LOC100797018 – Peptidase A1 domain-containing protein, Glycine max [A0A0R4J2Q1]

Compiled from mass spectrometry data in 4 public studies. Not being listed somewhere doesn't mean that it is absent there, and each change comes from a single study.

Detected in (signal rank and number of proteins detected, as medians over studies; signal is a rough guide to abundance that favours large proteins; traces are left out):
- root  no. 1100 of 5500 (1 study)
- alternative protein food  no. 1300 of 4300 (1 study)
- tofu  no. 920 of 1300 (1 study)
- seed  no. 2300 of 3500 (1 study)

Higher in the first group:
- roots including hypocotyl of 4-day-old soybean seedlings, cultivar Enrei; flooding (2 days) vs non-flooded, in wild type: 2.5x (n=3)
- roots including hypocotyl of 4-day-old soybean seedlings, flooding-tolerant mutant line; flooding (2 days) vs non-flooded, in mutant line: 2.4x (n=3)